## Heterogeneous nuclear ribonucleoproteins A2/B1 (HNRNPA2B1) in Homo sapiens [P22626] (entries 1 to 254 of 1526)

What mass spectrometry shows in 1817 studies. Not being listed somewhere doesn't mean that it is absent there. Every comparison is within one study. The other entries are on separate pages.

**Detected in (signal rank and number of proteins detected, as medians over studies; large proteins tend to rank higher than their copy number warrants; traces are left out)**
double-positive cells [no. 2 of 5800 (1 study)]
neurons [no. 2 of 5800 (1 study)]
Flp-In T-REx 293 cells [no. 3 of 8300 (1 study)]
OMM2.3 cells [no. 3 of 3300 (1 study)]
KYSE-270 cells [no. 6 of 8300 (1 study)]
medulloblastoma [no. 8 of 7700 (2 studies, 6 to 9)]
COR-L24 cells [no. 8 of 8500 (1 study)]
Merkel cell carcinoma xenograft tumor (Homo sapiens with Mus musculus) [no. 9 of 11000 (1 study)]
OCI cells [no. 5 of 2900 (1 study)]
ventricular zone [no. 5 of 2600 (1 study)]
medulloblastoma tumor [no. 9 of 8300 (1 study)]
SU.86.86 cells [no. 9 of 7900 (1 study)]
telencephalic organoids [no. 8 of 5900 (1 study)]
TT cells [no. 10 of 8100 (1 study)]
MDA-MB-435 cells [no. 5 of 2000 (1 study)]
pancreatic cancer cells [no. 9 of 6300 (3 studies, 6 to 30)]
CD34+ hematopoietic stem/progenitor cells [no. 10 of 7000 (1 study)]
HEK293 Flp-In cells [no. 11 of 8400 (1 study)]
HEL92.1.7 cells [no. 10 of 5800 (1 study)]
OCI-AML2 cells [no. 10 of 5200 (2 studies, 4 to 15)]
1411H cells [no. 6 of 2100 (1 study)]
Flp-In 293 cells [no. 12 of 7700 (1 study)]
pluripotent stem cell-derived neurons [no. 9 of 4100 (1 study)]
hESC-derived organoids [no. 12 of 7200 (1 study)]
iPSC-derived podocytes [no. 9 of 3400 (1 study)]
SET-2 cells [no. 12 of 5900 (1 study)]
SK-N-SH cells [no. 9 of 3300 (1 study)]
stem cell-derived islets [no. 11 of 4700 (1 study)]
JeKo-1 cells [no. 12 of 5500 (1 study)]
OV231 cells [no. 14 of 7200 (1 study)]
LP-1 cells [no. 15 of 8100 (1 study)]
hematopoietic stem cells [no. 10 of 3500 (1 study)]
BLM cells [no. 15 of 7700 (1 study)]
OPM-2 cells [no. 16 of 8100 (1 study)]
imBMEP-A cells [no. 11 of 3500 (1 study)]
HSMM-C3 cells [no. 12 of 4100 (1 study)]
Ewing sarcoma cells [no. 16 of 7300 (1 study)]
KG-1a cells [no. 15 of 6000 (1 study)]
MD55A3 cells [no. 17 of 7700 (1 study)]
cortical plate [no. 10 of 2600 (1 study)]
thymus [no. 11 of 3100 (1 study)]
SK-HEP-1 cells [no. 12 of 3600 (1 study)]
embryonic stem cells [no. 17 of 7100 (6 studies, 7 to 360)]
EA.hy926 cells [no. 18 of 7900 (2 studies, 5 to 31)]
CD34+ bone marrow cells [no. 13 of 4100 (1 study)]
spleen [no. 12 of 3200 (1 study)]
SH-SY5Y cells [no. 18 of 7100 (15 studies, middle half 15 to 31)]
acute myeloid leukemia cells [no. 14 of 4300 (1 study)]
RH36 cells [no. 14 of 4300 (1 study)]
MFM223 and MDA-MB-231 cells [no. 18 of 6900 (1 study)]
colon cancer cells [no. 17 of 6100 (1 study)]
cerebral organoids [no. 16 of 5400 (9 studies, middle half 12 to 33)]
MM6 cells [no. 17 of 5900 (1 study)]
T-ALL cells [no. 16 of 4800 (2 studies, 13 to 18)]
KARPAS-45 cells [no. 13 of 3400 (1 study)]
Calu-3 cells [no. 20 of 7400 (2 studies, 14 to 25)]
HMy2.C1R cells [no. 20 of 7700 (1 study)]
peripheral blood AML blasts [no. 17 of 5500 (1 study)]
JHOC-5 cells [no. 19 of 6900 (2 studies, 15 to 23)]
KG-1 cells [no. 18 of 6000 (1 study)]
kidney organoids [no. 14 of 3800 (2 studies, 14 to 15)]
UT-7 cells [no. 18 of 5900 (1 study)]
D283 Med cells [no. 23 of 9600 (1 study)]
AML blasts [no. 18 of 5800 (2 studies)]
MEG-01 cells [no. 20 of 7300 (2 studies, 7 to 34)]
Expi293F cells [no. 14 of 3400 (1 study)]
chronic lymphocytic leukemia cells [no. 15 of 3800 (3 studies, 12 to 19)]
ALL-SIL cells [no. 14 of 3300 (1 study)]
Burkitt lymphoma tumor [no. 17 of 4900 (1 study)]
SKM-1 cells [no. 19 of 6000 (1 study)]
LPS141 cells [no. 20 of 6600 (1 study)]
Mono-Mac-6 cells [no. 19 of 6000 (1 study)]
neuroepithelial stem cells [no. 14 of 3200 (1 study)]
SK-MEL-147 cells [no. 22 of 8000 (1 study)]
SK-MEL-2 cells [no. 20 of 6600 (1 study)]
OCI-AML5 cells [no. 19 of 5900 (1 study)]
LS180 cells [no. 26 of 11000 (1 study)]
A375R cells [no. 19 of 5600 (1 study)]
Ramos cells [no. 17 of 4500 (5 studies, 11 to 380)]
NT2 cells [no. 20 of 6100 (2 studies, 16 to 24)]
BE(2)-C cells [no. 19 of 5400 (2 studies, 16 to 22)]
naive T cells [no. 19 of 5400 (1 study)]
H460 cells [no. 18 of 4800 (2 studies, 7 to 29)]
LGG275 astrocytoma cells [no. 19 of 5300 (1 study)]
A2780 cells [no. 20 of 6100 (4 studies, 14 to 27)]
PL-21 cells [no. 20 of 5700 (1 study)]
induced pluripotent stem cells [no. 22 of 7000 (20 studies, middle half 17 to 35)]
SK-N-SH cells (Homo sapiens with Japanese encephalitis virus) [no. 15 of 3200 (1 study)]
pheochromocytoma cells [no. 16 of 3600 (1 study)]
H9 embryonic stem cells [no. 18 of 4600 (1 study)]
Kasumi-1 cells [no. 18 of 4500 (3 studies, 8 to 180)]
rectal cancer [no. 17 of 4000 (1 study)]
naive B cells [no. 16 of 3300 (2 studies, 12 to 19)]
U-937 cells [no. 19 of 4900 (7 studies, 10 to 28)]
SW620 cells [no. 20 of 5000 (6 studies, 10 to 30)]
SIG-M5 cells [no. 21 of 5800 (1 study)]
CD8+ CAR-T cells [no. 22 of 6400 (1 study)]
proximal tubular epithelial cells [no. 22 of 6400 (1 study)]
P12-ICHIKAWA cells [no. 16 of 3300 (1 study)]
iPSC-derived myoblasts [no. 21 of 5700 (1 study)]
SD-1 cells [no. 21 of 5700 (1 study)]
iPSC-derived cardiac cells [no. 23 of 6800 (1 study)]
HEK293T cells (Homo sapiens with Human immunodeficiency virus 2) [no. 8 of 820 (1 study)]
A549 cells (Homo sapiens with Human adenovirus C serotype 5) [no. 21 of 5600 (1 study)]
CuFi-5 cells [no. 17 of 3700 (1 study)]
PeTa cells [no. 17 of 3700 (1 study)]
HPB-ALL cells [no. 16 of 3200 (1 study)]
SK-N-SH cells (Homo sapiens with West Nile virus) [no. 16 of 3200 (1 study)]
RD cells [no. 25 of 7700 (2 studies, 20 to 30)]
T-REx-293 cells [no. 24 of 7100 (2 studies, 13 to 35)]
iPSC-derived neurons [no. 24 of 6800 (6 studies, 10 to 87)]
PSN1 cells [no. 27 of 8900 (1 study)]
EOL-1 cells [no. 22 of 5900 (1 study)]
iPSC-derived cardiomyocyte differentiation culture [no. 19 of 4400 (1 study)]
amniotic fluid cells [no. 15 of 2700 (1 study)]
OCI-AML3 cells [no. 19 of 4300 (3 studies, 9 to 34)]
LS174T cells [no. 20 of 4700 (2 studies, 13 to 27)]
OVCAR-3 cells [no. 25 of 7300 (3 studies, 12 to 26)]
IGROV1 cells [no. 21 of 5200 (1 study)]
PEER cells [no. 17 of 3400 (1 study)]
WaGa cells (Homo sapiens with Merkel cell polyomavirus) [no. 19 of 4200 (1 study)]
T cells [no. 18 of 3700 (7 studies, 12 to 110)]
MOLM-13 cells [no. 20 of 4800 (4 studies, 12 to 37)]
memory T cells [no. 22 of 5500 (1 study)]
Jurkat cells [no. 21 of 5000 (20 studies, middle half 15 to 34)]
peripheral blood leukocytes [no. 19 of 4100 (1 study)]
HSC-6 cells [no. 17 of 3200 (1 study)]
NB4 cells [no. 21 of 4900 (2 studies, 18 to 24)]
293T cells [no. 22 of 5400 (2 studies, 17 to 27)]
RPMI-8226 cells [no. 21 of 4900 (3 studies, 18 to 26)]
neural progenitor cells [no. 19 of 4000 (6 studies, 5 to 460)]
ME-1 cells [no. 23 of 5800 (1 study)]
Huh7 cells (Homo sapiens with Dengue virus) [no. 13 of 1800 (1 study)]
EBC-1 cells [no. 22 of 5000 (2 studies, 19 to 24)]
HEK293T cells [no. 21 of 4700 (50 studies, middle half 12 to 48)]
TIG-3 cells [no. 25 of 6700 (1 study)]
AML cells [no. 24 of 5800 (4 studies, 4 to 300)]
293T cells (Homo sapiens with Severe acute respiratory syndrome coronavirus 2) [no. 27 of 7600 (1 study)]
PLB-985 cells [no. 24 of 5900 (1 study)]
K562 cells [no. 24 of 5900 (24 studies, middle half 18 to 40)]
patient-derived glioblastoma cells [no. 20 of 4100 (1 study)]
CCRF-CEM cells [no. 19 of 3600 (1 study)]
iPSC-derived endothelial cells [no. 26 of 6700 (1 study)]
OECM-1 cells [no. 26 of 6700 (1 study)]
IMR-32 cells [no. 18 of 3200 (1 study)]
umbilical cord blood [no. 15 of 2200 (1 study)]
SF188 cells [no. 17 of 2800 (1 study)]
SCaBER cells [no. 24 of 5400 (1 study)]
SW48 cells [no. 19 of 3400 (1 study)]
RS4;11 cells [no. 25 of 5800 (1 study)]
mobilized peripheral blood CD34+ cells [no. 30 of 8300 (1 study)]
HEK293 cells [no. 24 of 5300 (54 studies, middle half 14 to 44)]
ES-2 cells [no. 23 of 4800 (1 study)]
LOUCY cells [no. 20 of 3600 (1 study)]
trophectoderm-like cells [no. 31 of 8600 (1 study)]
LUHMES cells [no. 23 of 4700 (2 studies, 14 to 32)]
gastric cancer cell lines [no. 29 of 7500 (1 study)]
CD4+ CAR-T cells [no. 24 of 5100 (1 study)]
SK-MEL-239 cells [no. 23 of 4700 (1 study)]
22Rv1 cells [no. 24 of 5100 (9 studies, middle half 18 to 33)]
MV4-11 cells [no. 27 of 6300 (6 studies, 6 to 140)]
kidney tubules [no. 24 of 5000 (1 study)]
OMM2.5 cells [no. 20 of 3400 (1 study)]
pericytes (Homo sapiens with Severe acute respiratory syndrome coronavirus 2) [no. 28 of 6500 (1 study)]
SK-N-BE(2)-C cells [no. 24 of 4700 (1 study)]
neural retina [no. 10 of 810 (1 study)]
RD cells (Homo sapiens with Enterovirus A71) [no. 18 of 2600 (1 study)]
SeAx cells [no. 21 of 3500 (1 study)]
peripheral blood leukemia cells [no. 27 of 5600 (3 studies, 16 to 40)]
MOLT-16 cells [no. 21 of 3400 (1 study)]
451Lu cells [no. 23 of 4000 (1 study)]
SUP-T1 cells [no. 19 of 2700 (2 studies, 18 to 20)]
iPSC-derived cardiomyocytes [no. 25 of 4600 (8 studies, middle half 14 to 53)]
neural stem cell spheroids [no. 19 of 2600 (1 study)]
CD8+ T cell clones [no. 20 of 2800 (1 study)]
HK-2 cells [no. 26 of 4600 (2 studies, 12 to 39)]
HEL cells [no. 28 of 5500 (1 study)]
ERα-CALUX cells [no. 26 of 4700 (1 study)]
prostate cancer cells [no. 26 of 4500 (4 studies, 10 to 66)]
HD-MB03 cells [no. 25 of 4300 (2 studies, 16 to 34)]
N/TERT-1 keratinocytes [no. 32 of 6900 (1 study)]
C-28/I2 cells [no. 24 of 3800 (1 study)]
HT-29 cells [no. 33 of 7100 (6 studies, 21 to 80)]
H441 cells [no. 34 of 7600 (3 studies, 21 to 82)]
iPSC-derived astrocytes [no. 32 of 6800 (4 studies, 25 to 41)]
HT-1080 cells [no. 28 of 5000 (5 studies, 19 to 57)]
pericytes (Homo sapiens with Human immunodeficiency virus 1 with Severe acute respiratory syndrome coronavirus 2) [no. 32 of 6500 (1 study)]
NCI-H1975 cells [no. 30 of 5500 (2 studies, 20 to 39)]
ABC-1 cells [no. 23 of 3300 (1 study)]
HSB-2 cells [no. 23 of 3300 (1 study)]
astrocytes (Homo sapiens with Human immunodeficiency virus 1 with Severe acute respiratory syndrome coronavirus 2) [no. 30 of 5600 (1 study)]
colorectal adenoma [no. 29 of 5200 (2 studies, 24 to 34)]
DAOY cells [no. 31 of 5900 (2 studies, 23 to 39)]
PEO1 cells [no. 32 of 6300 (1 study)]
iPSC-derived midbrain progenitor cells [no. 33 of 6700 (1 study)]
frontal lobe [no. 22 of 3000 (1 study)]
leukemic stem/progenitor cells [no. 36 of 7800 (1 study)]
ML-2 cells [no. 31 of 5800 (1 study)]
ACH-3P cells [no. 21 of 2600 (1 study)]
NIH:OVCAR-3 cells [no. 29 of 4900 (1 study)]
A375 cells [no. 31 of 5600 (16 studies, middle half 15 to 59)]
Huh7 cells [no. 34 of 6500 (14 studies, middle half 28 to 48)]
HEK293T cells (Homo sapiens with Severe acute respiratory syndrome coronavirus 2) [no. 30 of 5200 (1 study)]
brain organoids (Homo sapiens with Oropouche virus) [no. 30 of 5200 (1 study)]
BEAS-2B cells [no. 21 of 2500 (3 studies, 8 to 53)]
LN-18 cells [no. 20 of 2300 (1 study)]
HepG2 cells [no. 32 of 5700 (22 studies, middle half 20 to 61)]
KMS-34 cells [no. 29 of 4700 (1 study)]
cultured cancer cells [no. 39 of 8300 (1 study)]
THP-1 cells [no. 28 of 4400 (20 studies, middle half 20 to 35)]
bone marrow leukemic blasts [no. 20 of 2200 (1 study)]
hCMEC/D3 cells [no. 32 of 5500 (2 studies, 31 to 33)]
HAP1 cells [no. 36 of 7000 (12 studies, middle half 20 to 54)]
BxPC-3 cells [no. 24 of 2800 (4 studies, 14 to 78)]
MDA-MB-468 cells [no. 33 of 5600 (5 studies, 18 to 450)]
liver metastasis [no. 37 of 7000 (1 study)]
HMC3 cells [no. 40 of 8100 (2 studies, 29 to 51)]
intermediate monocytes [no. 29 of 4100 (1 study)]
MM.1S cells [no. 34 of 5600 (8 studies, middle half 18 to 51)]
Ewing sarcoma xenograft tumors (Homo sapiens with Mus musculus) [no. 34 of 5600 (1 study)]
SK-MEL-28 cells [no. 38 of 7000 (2 studies, 34 to 43)]
143B cells [no. 31 of 4500 (1 study)]
VCaP cells [no. 36 of 6300 (2 studies, 16 to 57)]
metastatic pancreatic ductal adenocarcinoma tumor [no. 39 of 7000 (1 study)]
ChiPS4 cells [no. 29 of 3900 (1 study)]
OVSAHO cells [no. 33 of 5000 (1 study)]
THP-1 cells (Homo sapiens with Semliki Forest virus) [no. 33 of 4900 (1 study)]
SW480 cells [no. 38 of 6500 (9 studies, middle half 29 to 44)]
NCI-H2030 cells [no. 36 of 5600 (2 studies, 19 to 52)]
brainstem organoids [no. 26 of 3000 (1 study)]
melanoma tumor [no. 25 of 2700 (1 study)]
CD8+ T cells [no. 24 of 2400 (4 studies, 13 to 59)]
cardiac microtissue [no. 28 of 3300 (1 study)]
NB1 cells [no. 44 of 8300 (2 studies, 28 to 61)]
Capan-2 cells [no. 24 of 2400 (3 studies, 23 to 25)]
glioblastoma stem cells [no. 26 of 2900 (2 studies, 21 to 32)]
RCC4 cells [no. 39 of 6300 (1 study)]
JSQ-3 cells [no. 28 of 3300 (1 study)]
differentiated neurons [no. 28 of 3200 (1 study)]
iPSC-derived neural cells [no. 45 of 8300 (1 study)]
conventional CD4+ T cells [no. 27 of 3000 (1 study)]
MKL-1 cells (Homo sapiens with Merkel cell polyomavirus) [no. 31 of 3900 (1 study)]
skeletal muscle organoids [no. 15 of 920 (1 study)]
LM3 cells [no. 36 of 5300 (1 study)]
pericytes [no. 40 of 6500 (1 study)]
HEK293T cells (Homo sapiens with Human immunodeficiency virus 1) [no. 14 of 800 (1 study)]
NCI-H1650 cells [no. 29 of 3300 (1 study)]
BeWo b30 cells [no. 32 of 4000 (1 study)]
epithelial cells [no. 27 of 2900 (1 study)]
HUVEC-CS cells [no. 39 of 5900 (1 study)]
LNCaP-abl cells [no. 22 of 1900 (1 study)]
tumor pericytes [no. 38 of 5600 (1 study)]
aortic smooth muscle cells [no. 37 of 5300 (1 study)]
RKO cells [no. 37 of 5200 (9 studies, middle half 32 to 49)]